## Sus scrofa MRGPRF (MAS related GPR family member F)

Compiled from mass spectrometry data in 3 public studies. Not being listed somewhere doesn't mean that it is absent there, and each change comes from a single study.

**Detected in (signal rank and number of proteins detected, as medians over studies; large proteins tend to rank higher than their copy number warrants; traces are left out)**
* lung | no. 1900 of 6100 (1 study)
* lung | no. 2700 of 4600 (1 study)
* pancreas | no. 4700 of 6900 (1 study)